**O-Acetylhomoserine**

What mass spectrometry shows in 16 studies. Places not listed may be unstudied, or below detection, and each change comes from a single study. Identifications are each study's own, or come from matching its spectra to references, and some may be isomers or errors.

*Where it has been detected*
- blood plasma (Homo sapiens)  4 studies
- cultured cells (Bacillus subtilis)  1 study
- feces (Homo sapiens)  1 study
- A549 cells (Homo sapiens)  1 study
- T cells (Homo sapiens)  1 study
- IMR-90 cells (Homo sapiens)  1 study
- blood plasma (Mus musculus)  1 study
- liver (Mus musculus)  1 study
- gastrocnemius muscle (Mus musculus)  1 study
- cultured cells (Mycobacterium tuberculosis)  1 study
- cultured cells (Trypanosoma brucei brucei)  1 study
- feces (microbial community with Homo sapiens)  1 study

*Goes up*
- MMV397264 vs DMSO [trophozoite-stage Plasmodium falciparum 3D7 parasites in cultured human red blood cells]: 2-fold (n=4)

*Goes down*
- atovaquone vs DMSO [trophozoite-stage Plasmodium falciparum 3D7 parasites in cultured human red blood cells]: 1.9-fold (n=4)
- MMV000073 vs DMSO [trophozoite-stage Plasmodium falciparum 3D7 parasites in cultured human red blood cells]: 1.6-fold (n=4)
- 0.15 mM MnCl2 vs untreated [Bacillus subtilis CU1065 cells grown in LB]: 1.8-fold (n=3)
- 0.15 mM MnCl2 for 60 min vs untreated, yqgC sodA deletion [Bacillus subtilis CU1065 cells grown in LB]: 2.5-fold (n=3)